**LRRFIP1, LRR binding FLII interacting protein 1, Chlorocebus sabaeus**

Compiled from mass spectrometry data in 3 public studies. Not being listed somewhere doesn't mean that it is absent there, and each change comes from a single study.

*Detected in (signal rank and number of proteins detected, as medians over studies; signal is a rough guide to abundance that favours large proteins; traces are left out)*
- Vero E6 cells: rank 1900 of 6100 (1 study)
- Vero E6 cells (Chlorocebus sabaeus with Severe acute respiratory syndrome coronavirus 2): rank 1900 of 5200 (2 studies, 1600 to 2200)
- COS-7 cells: rank 3100 of 7900 (1 study)